== Drosophila melanogaster Dmel\CG3719 (EG:132E8.3 protein) ==

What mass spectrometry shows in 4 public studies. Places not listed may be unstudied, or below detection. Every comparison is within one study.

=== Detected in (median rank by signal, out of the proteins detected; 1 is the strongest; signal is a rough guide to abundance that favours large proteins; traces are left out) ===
- embryo | rank 1000 of 1600 (1 study)
- larva | rank 2500 of 5100 (2 studies, 2000 to 3000)
- prepupa | rank 4500 of 6900 (1 study)

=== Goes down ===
- P. entomophila infection (6 h) vs uninfected — dissected guts of adult male Drosophila melanogaster — 1.9× (n=5)
- P. entomophila infection (16 h) vs uninfected — dissected guts of adult male Drosophila melanogaster — 1.6× (n=5)